Proteome of 7-day-old opium poppy seedlings (variety 108) under normal watering (1 to 388 of 4657)

Whole opium poppy (Papaver somniferum) seedlings, including leaves, stem and root, were collected one week after sowing. The plants were grown in a growth chamber with normal daily watering. They were the well-watered controls for one of two varieties chosen because they respond differently to drought, and the study does not say which named variety this code refers to.

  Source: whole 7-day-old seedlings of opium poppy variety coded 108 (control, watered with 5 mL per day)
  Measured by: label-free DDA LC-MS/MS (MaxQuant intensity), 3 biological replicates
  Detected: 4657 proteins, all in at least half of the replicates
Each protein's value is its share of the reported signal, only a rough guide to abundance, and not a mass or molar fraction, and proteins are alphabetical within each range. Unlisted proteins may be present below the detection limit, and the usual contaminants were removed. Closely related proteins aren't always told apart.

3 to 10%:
Gene name,Description
C5167_040789,Ribulose bisphosphate carboxylase small chain

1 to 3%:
Gene,Description
C5167_001358,Histone H4
C5167_008620,photosystem II
C5167_014571,Fructose-bisphosphate aldolase
C5167_017296,"Photosystem I reaction center subunit II, chloroplastic"
C5167_036488,PsbP domain-containing protein
C5167_036655,Phosphoglycerate kinase
C5167_038417,33 kDa subunit of oxygen evolving system of photosystem II
C5167_040465,Photosystem II CP47 reaction center protein
C5167_043704,ATP synthase subunit alpha
C5167_048911,Ribulose bisphosphate carboxylase small chain

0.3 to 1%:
Gene,Protein name
C5167_000705,"20 kDa chaperonin, chloroplastic"
C5167_001122,RuBisCO large subunit-binding protein subunit alpha
C5167_002456,"Chlorophyll a-b binding protein, chloroplastic"
C5167_003478,Actin
C5167_006812,Glyceraldehyde-3-phosphate dehydrogenase
C5167_008368,"Chlorophyll a-b binding protein, chloroplastic"
C5167_008774,(S)-2-hydroxy-acid oxidase
C5167_009171,"Chlorophyll a-b binding protein, chloroplastic"
C5167_009199,Plastoquinol--plastocyanin reductase
C5167_009547,"Chlorophyll a-b binding protein, chloroplastic"
C5167_011598,"Photosystem II 10 kDa polypeptide, chloroplastic"
C5167_012144,N-methylcoclaurine 3'-monooxygenase
C5167_013348,Uncharacterized protein
C5167_015680,Uncharacterized protein
C5167_017157,Epimerase domain-containing protein
C5167_018731,ATP synthase subunit beta
C5167_018925,Uncharacterized protein
C5167_019096,F-ATPase gamma subunit
C5167_020842,Glutamine synthetase
C5167_021947,Glyceraldehyde-3-phosphate dehydrogenase
C5167_023296,Elongation factor Tu
C5167_023376,Carbonic anhydrase
C5167_038729,Glyceraldehyde-3-phosphate dehydrogenase
C5167_038865,"Photosystem I reaction center subunit N, chloroplastic"
C5167_042906,Uncharacterized protein
C5167_043035,Uncharacterized protein
C5167_043589,Superoxide dismutase
C5167_043855,"ATP synthase subunit alpha, mitochondrial"
C5167_044045,"Chlorophyll a-b binding protein, chloroplastic"
C5167_045088,Fructose-bisphosphate aldolase
C5167_045714,5-methyltetrahydropteroyltriglutamate--homocysteine S-methyltransferase
C5167_046004,Photosystem I P700 chlorophyll a apoprotein A1
C5167_046706,"Triosephosphate isomerase, cytosolic"
C5167_048781,Transketolase
C5167_050909,Multifunctional fusion protein
EF1a,Elongation factor 1-alpha
psaB,Photosystem I P700 chlorophyll a apoprotein A2

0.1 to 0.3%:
Gene,Description
C5167_000117,"D-fructose-1,6-bisphosphate 1-phosphohydrolase"
C5167_000234,NAD(P)-bd_dom domain-containing protein
C5167_000290,"30S ribosomal protein S8, chloroplastic"
C5167_000426,Aquaporin
C5167_000503,"Chlorophyll a-b binding protein, chloroplastic"
C5167_000642,L-ascorbate peroxidase
C5167_000857,"Chlorophyll a-b binding protein, chloroplastic"
C5167_001324,Superoxide dismutase
C5167_001544,Ribosomal_L6e_N domain-containing protein
C5167_001664,S5 DRBM domain-containing protein
C5167_002029,TOG domain-containing protein
C5167_002366,40S ribosomal protein S4
C5167_002667,FBPase domain-containing protein
C5167_002787,Ribosomal protein S11
C5167_003515,EF1_GNE domain-containing protein
C5167_003700,Photosystem II protein D1
C5167_004542,Aquaporin
C5167_004657,glutathione transferase
C5167_005274,Calmodulin
C5167_005965,Tubulin alpha chain
C5167_005968,S4 RNA-binding domain-containing protein
C5167_006420,Bet_v_1 domain-containing protein
C5167_006491,Ubiquitin
C5167_006522,RRM domain-containing protein
C5167_006838,Xyloglucan endotransglucosylase/hydrolase
C5167_007008,"Glutamate-1-semialdehyde 2,1-aminomutase"
C5167_007939,Serine hydroxymethyltransferase
C5167_008120,14_3_3 domain-containing protein
C5167_008163,40S ribosomal protein S6
C5167_008305,"Chlorophyll a-b binding protein, chloroplastic"
C5167_008532,40S ribosomal protein S18
C5167_008666,Ribosomal protein L5 C-terminal domain-containing protein
C5167_009110,NADPH-protochlorophyllide oxidoreductase
C5167_010383,"Ferredoxin--NADP reductase, chloroplastic"
C5167_010480,Vacuolar proton pump subunit B
C5167_010512,Plastocyanin
C5167_011068,Catalase
C5167_012178,TPM_phosphatase domain-containing protein
C5167_012797,Aspartate aminotransferase
C5167_013290,Protein disulfide-isomerase
C5167_013773,"30S ribosomal protein S9, chloroplastic"
C5167_014054,"Ferredoxin--NADP reductase, chloroplastic"
C5167_014274,Epimerase domain-containing protein
C5167_014617,40S ribosomal protein S3a
C5167_015136,40S ribosomal protein S8
C5167_015173,Guanosine nucleotide diphosphate dissociation inhibitor
C5167_015218,"Chaperonin CPN60-2, mitochondrial"
C5167_015430,Uncharacterized protein
C5167_015851,"Chlorophyll a-b binding protein, chloroplastic"
C5167_015853,V-ATPase 69 kDa subunit
C5167_017592,Malate dehydrogenase
C5167_018248,Glycine cleavage system P protein
C5167_019149,Uncharacterized protein
C5167_019374,Uncharacterized protein
C5167_019412,Ribosomal_L18e/L15P domain-containing protein
C5167_020341,Ribosomal protein L30 ferredoxin-like fold domain-containing protein
C5167_020475,Ribosomal_S10 domain-containing protein
C5167_020883,H(+)-exporting diphosphatase
C5167_021039,KH type-2 domain-containing protein
C5167_021337,RNA helicase
C5167_022264,UVR domain-containing protein
C5167_022625,RRM domain-containing protein
C5167_023182,40S ribosomal protein S7
C5167_023539,Peptidyl-prolyl cis-trans isomerase
C5167_024097,Photosystem II CP47 reaction center protein
C5167_024357,Thioredoxin domain-containing protein
C5167_025159,Uncharacterized protein
C5167_025219,PSI subunit V
C5167_025322,"Chlorophyll a-b binding protein, chloroplastic"
C5167_025519,Histone domain-containing protein
C5167_031896,Ribosomal_S7 domain-containing protein
C5167_032102,"Chlorophyll a-b binding protein, chloroplastic"
C5167_032138,Malate dehydrogenase
C5167_032333,Nucleoside diphosphate kinase
C5167_033959,14_3_3 domain-containing protein
C5167_034253,ACT domain-containing protein ACR
C5167_034349,Plasma membrane ATPase
C5167_034469,Adenosylhomocysteinase
C5167_034800,"Chlorophyll a-b binding protein, chloroplastic"
C5167_035237,DNA 3'-5' helicase
C5167_035633,Rhodanese domain-containing protein
C5167_037473,Aminotran_1_2 domain-containing protein
C5167_037801,Triosephosphate isomerase
C5167_037897,glycerate dehydrogenase
C5167_038314,ADP-ribosylation factor
C5167_038436,ATPase F1/V1/A1 complex alpha/beta subunit nucleotide-binding domain-containing protein
C5167_038645,AAA domain-containing protein
C5167_038973,HATPase_c domain-containing protein
C5167_039247,40S ribosomal protein SA
C5167_039340,Uncharacterized protein
C5167_039712,Isocitrate dehydrogenase
C5167_040660,Cysteine synthase
C5167_041198,Phosphoglycerate kinase
C5167_042173,Photosystem II CP43 reaction center protein
C5167_042481,Uncharacterized protein
C5167_042769,Geranylgeranyl reductase
C5167_042824,Malate dehydrogenase
C5167_043607,Tr-type G domain-containing protein
C5167_043705,ATP synthase CF0 subunit I
C5167_043718,Photosystem I reaction center subunit VI
C5167_043807,9 kDa polypeptide
C5167_044979,Cytochrome f
C5167_045040,60S acidic ribosomal protein P2
C5167_045134,Phosphopyruvate hydratase
C5167_045524,Alanine--glyoxylate aminotransferase
C5167_045531,Peptidase A1 domain-containing protein
C5167_045536,Glutamine amidotransferase type-2 domain-containing protein
C5167_046286,5-methyltetrahydropteroyltriglutamate--homocysteine S-methyltransferase
C5167_046402,Ribosomal protein L11 C-terminal domain-containing protein
C5167_046914,Thioredoxin-dependent peroxiredoxin
C5167_047170,60S acidic ribosomal protein P0
C5167_047722,ATP synthase subunit alpha
C5167_048014,Tubulin beta chain
C5167_049267,Large ribosomal subunit protein uL6 alpha-beta domain-containing protein
C5167_049453,CYTB_NTER domain-containing protein
C5167_049487,Phosphoribulokinase
C5167_049692,AAA domain-containing protein
C5167_049807,ADP/ATP translocase
C5167_050022,Gp_dh_N domain-containing protein
C5167_050378,UTP--glucose-1-phosphate uridylyltransferase
C5167_050461,60S ribosomal protein L13
C5167_050513,PSII_BNR domain-containing protein
C5167_050918,Superoxide dismutase

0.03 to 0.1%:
Symbol,Protein name
C5167_000275,Dehydroascorbate reductase
C5167_000604,"ATP synthase subunit d, mitochondrial"
C5167_000931,Glutaredoxin-dependent peroxiredoxin
C5167_001119,WD_REPEATS_REGION domain-containing protein
C5167_001126,Uncharacterized protein
C5167_001369,GLOBIN domain-containing protein
C5167_001466,methionine adenosyltransferase
C5167_001504,Multifunctional fusion protein
C5167_001650,DUF642 domain-containing protein
C5167_001675,"ATP synthase subunit O, mitochondrial"
C5167_001824,Large ribosomal subunit protein uL1c
C5167_001928,Uncharacterized protein
C5167_002106,Methylenetetrahydrofolate reductase
C5167_002181,Non-specific lipid-transfer protein
C5167_002222,"Phosphoglycerate mutase (2,3-diphosphoglycerate-independent)"
C5167_002437,SOR_SNZ domain-containing protein
C5167_002815,40S ribosomal protein S17
C5167_002888,Peptidylprolyl isomerase
C5167_003188,TPR_REGION domain-containing protein
C5167_003258,Phosphoserine aminotransferase
C5167_003367,GrpE protein homolog
C5167_003398,RRM domain-containing protein
C5167_003506,40S ribosomal protein S25
C5167_003545,Aquaporin
C5167_003551,Magnesium-protoporphyrin IX monomethyl ester (oxidative) cyclase
C5167_003583,Malate dehydrogenase (NADP(+))
C5167_003584,"50S ribosomal protein L9, chloroplastic"
C5167_003597,60S ribosomal protein L23
C5167_004736,TRASH domain-containing protein
C5167_004839,Tubulin beta chain
C5167_005195,PAP_fibrillin domain-containing protein
C5167_005248,Ribosomal protein L35Ae
C5167_005263,40S ribosomal protein S24
C5167_005295,S1-like domain-containing protein
C5167_005297,Ribosomal_L2_C domain-containing protein
C5167_005323,Glutamine synthetase
C5167_005534,GST N-terminal domain-containing protein
C5167_005734,HATPase_c domain-containing protein
C5167_005858,Eukaryotic translation initiation factor 5A
C5167_005935,Uncharacterized protein
C5167_005961,V-type proton ATPase subunit D
C5167_006068,Uncharacterized protein
C5167_006149,Ribosomal_L18e/L15P domain-containing protein
C5167_006455,Aldedh domain-containing protein
C5167_006512,Nucleoside diphosphate kinase
C5167_006720,Uncharacterized protein
C5167_006828,ANK_REP_REGION domain-containing protein
C5167_006832,60S ribosomal protein L21
C5167_006912,Mg-por_mtran_C domain-containing protein
C5167_006935,Glucose-1-phosphate adenylyltransferase
C5167_006966,V-type proton ATPase subunit C
C5167_007136,ATP synthase subunit gamma
C5167_008390,"ATP synthase delta chain, chloroplastic"
C5167_008779,mitochondrial processing peptidase
C5167_009370,Lactoylglutathione lyase
C5167_009396,Peptidase A1 domain-containing protein
C5167_009505,MO25-like protein At5g47540
C5167_009912,Knot1 domain-containing protein
C5167_010018,Mitochondrial outer membrane protein porin 2-like
C5167_010168,Ribosomal_L18A domain-containing protein
C5167_010180,Thioredoxin domain-containing protein
C5167_010448,SKP1-like protein
C5167_010575,Expansin-like EG45 domain-containing protein
C5167_010919,14_3_3 domain-containing protein
C5167_011036,NmrA domain-containing protein
C5167_011189,"UDP-glucose 4,6-dehydratase"
C5167_011392,Cupin type-1 domain-containing protein
C5167_011587,Glutathione transferase
C5167_011683,Histone H2A
C5167_012262,Aldedh domain-containing protein
C5167_012521,GTP-binding nuclear protein
C5167_012525,DUF642 domain-containing protein
C5167_012760,Ribosomal_S17_N domain-containing protein
C5167_012849,"Elongation factor G, chloroplastic"
C5167_013030,Isoleucyl-tRNA synthetase
C5167_013364,"30S ribosomal protein S13, chloroplastic"
C5167_013787,D-3-phosphoglycerate dehydrogenase
C5167_014089,L-ascorbate peroxidase
C5167_014095,Ribosomal protein L3
C5167_015018,Large ribosomal subunit protein uL3c
C5167_015083,ATP-dependent Clp protease proteolytic subunit
C5167_015086,Calreticulin
C5167_015355,Ribose-5-phosphate isomerase
C5167_016907,Cysteine protease
C5167_017154,Small ribosomal subunit protein bS1c
C5167_017190,Dihydrolipoyl dehydrogenase
C5167_017278,Peptidyl-prolyl cis-trans isomerase
C5167_017315,Cysteine synthase
C5167_017458,"D-fructose-1,6-bisphosphate 1-phosphohydrolase"
C5167_017740,Annexin
C5167_017762,14_3_3 domain-containing protein
C5167_018043,RanBD1 domain-containing protein
C5167_018115,Small ribosomal subunit protein uS4c
C5167_018200,Phospholipase D
C5167_018286,FAS1 domain-containing protein
C5167_018328,Methyltransferase type 11 domain-containing protein
C5167_018807,FecR protein domain-containing protein
C5167_018913,Hydrophob_seed domain-containing protein
C5167_019122,Aconitate hydratase
C5167_019273,Phosphoglycolate phosphatase
C5167_019421,Translocon at the inner envelope membrane of chloroplasts 214
C5167_019471,Fructose-bisphosphate aldolase
C5167_019668,Aspartate aminotransferase
C5167_020110,Ribosomal_L28e domain-containing protein
C5167_020692,Epimerase domain-containing protein
C5167_020778,"Ribosome-recycling factor, chloroplastic"
C5167_022081,UVR domain-containing protein
C5167_022167,Ribonuclease
C5167_022330,Peptidylprolyl isomerase
C5167_022374,"Chlorophyll a-b binding protein, chloroplastic"
C5167_022682,Nodulin-related protein 1
C5167_022718,40S ribosomal protein S19
C5167_022809,"6-phosphogluconate dehydrogenase, decarboxylating"
C5167_022832,Coproporphyrinogen oxidase
C5167_022876,60S ribosomal protein L27
C5167_022932,14_3_3 domain-containing protein
C5167_023003,"Phosphoglucomutase (alpha-D-glucose-1,6-bisphosphate-dependent)"
C5167_023360,Peptidylprolyl isomerase
C5167_023370,Pterin-binding domain-containing protein
C5167_023585,Non-specific lipid-transfer protein
C5167_024206,enoyl-[acyl-carrier-protein] reductase (NADH)
C5167_024363,Gp_dh_N domain-containing protein
C5167_024383,Rieske domain-containing protein
C5167_024409,Glutathione transferase
C5167_024419,CRAL-TRIO domain-containing protein
C5167_024796,40S ribosomal protein S26
C5167_025041,LRRNT_2 domain-containing protein
C5167_025457,Uncharacterized protein
C5167_025978,Tyrosinase_Cu-bd domain-containing protein
C5167_031853,Serine hydroxymethyltransferase
C5167_031854,Adenosylhomocysteinase
C5167_032131,Cupin type-1 domain-containing protein
C5167_032132,Uncharacterized protein
C5167_032162,Mg-protoporphyrin IX chelatase
C5167_032186,"Photosystem I reaction center subunit V, chloroplastic"
C5167_032571,Actin
C5167_032617,PEROXIDASE_4 domain-containing protein
C5167_032678,Rubredoxin-like domain-containing protein
C5167_032909,Aminotran_1_2 domain-containing protein
C5167_033234,"Protein HHL1, chloroplastic"
C5167_033419,Ribosomal protein L22
C5167_033888,"Thylakoid lumenal protein TL20.3, chloroplastic"
C5167_033990,"Glucan endo-1,3-beta-D-glucosidase"
C5167_034292,Pyr_redox_2 domain-containing protein
C5167_034530,Ribosomal protein L13a
C5167_034804,CYTOSOL_AP domain-containing protein
C5167_034828,Secoisolariciresinol dehydrogenase
C5167_035671,60S ribosomal protein L7a
C5167_036375,Phosphoenolpyruvate carboxylase
C5167_036672,Hydroxymethylbilane synthase
C5167_036983,"ATP synthase 24 kDa subunit, mitochondrial"
C5167_037432,KOW domain-containing protein
C5167_037522,RRM domain-containing protein
C5167_037840,HATPase_c domain-containing protein
C5167_038153,S10_plectin domain-containing protein
C5167_038386,Beta-ketoacyl-[acyl-carrier-protein] synthase I
C5167_038585,M16C_associated domain-containing protein
C5167_038998,FAS1 domain-containing protein
C5167_039077,Uncharacterized protein
C5167_039499,S5 DRBM domain-containing protein
C5167_039514,Small ribosomal subunit protein bS20c
C5167_039540,Photosystem II protein D1
C5167_039812,PKS_ER domain-containing protein
C5167_040203,VOC domain-containing protein
C5167_040673,LRRNT_2 domain-containing protein
C5167_040675,Ribosomal_L18_c domain-containing protein
C5167_041065,HABP4_PAI-RBP1 domain-containing protein
C5167_041099,Glycine cleavage system H protein
C5167_041117,Ribosomal_L18e/L15P domain-containing protein
C5167_042175,Photosystem II D2 protein
C5167_042527,acetyl-CoA C-acyltransferase
C5167_042556,Adenylate kinase
C5167_042677,Diadenosine tetraphosphate synthetase
C5167_042747,Malate dehydrogenase
C5167_042797,Ribosomal_L14e domain-containing protein
C5167_043168,Ras-related protein RABA1f
C5167_043308,Large ribosomal subunit protein uL6c
C5167_043316,Large ribosomal subunit protein eL22
C5167_043760,Cytochrome b559 subunit alpha
C5167_043995,40S ribosomal protein S15
C5167_044245,Profilin
C5167_044509,6-phosphogluconate dehydrogenase NADP-binding domain-containing protein
C5167_044513,Uncharacterized protein
C5167_044882,Ribosomal_L23eN domain-containing protein
C5167_045399,Ribosomal_L16 domain-containing protein
C5167_045641,Uncharacterized protein
C5167_045921,Small ribosomal subunit protein cS22
C5167_045989,NAC-A/B domain-containing protein
C5167_046252,HP domain-containing protein
C5167_046330,Large ribosomal subunit protein uL10c
C5167_046353,Ribos_L4_asso_C domain-containing protein
C5167_046735,60S ribosomal protein L36
C5167_046791,Ribosomal protein L29
C5167_046806,Aldo_ket_red domain-containing protein
C5167_046847,Ribosomal protein
C5167_047142,Large ribosomal subunit protein uL4c
C5167_047423,RRM domain-containing protein
C5167_047728,V-type proton ATPase subunit E
C5167_047758,CAAD domain-containing protein
C5167_047814,Ribosomal_L2_C domain-containing protein
C5167_047869,WHy domain-containing protein
C5167_047947,"50S ribosomal protein L5, chloroplastic"
C5167_048578,"PGR5-like protein 1A, chloroplastic"
C5167_048765,Ribosomal_S13_N domain-containing protein
C5167_049483,ACB domain-containing protein
C5167_049484,ATP-dependent Clp protease proteolytic subunit
C5167_049703,Aspartate aminotransferase
C5167_049839,EF1_GNE domain-containing protein
C5167_049941,HABP4_PAI-RBP1 domain-containing protein
C5167_050158,UDP-arabinopyranose mutase
C5167_050230,Rhodanese domain-containing protein
C5167_050452,Nascent polypeptide-associated complex subunit beta
C5167_050845,Uncharacterized protein
C5167_050921,Cytochrome f
EFTS,"Elongation factor Ts, mitochondrial"
rps7,"30S ribosomal protein S7, chloroplastic"
rps8,"30S ribosomal protein S8, chloroplastic"

Rubisco small subunits, oxygen-evolving complex proteins, chlorophyll a-b binding proteins and both photosystem reaction centre apoproteins sit near the top, as expected for green seedlings. Superoxide dismutase and the alkaloid-pathway enzyme N-methylcoclaurine 3'-monooxygenase are also among the abundant proteins.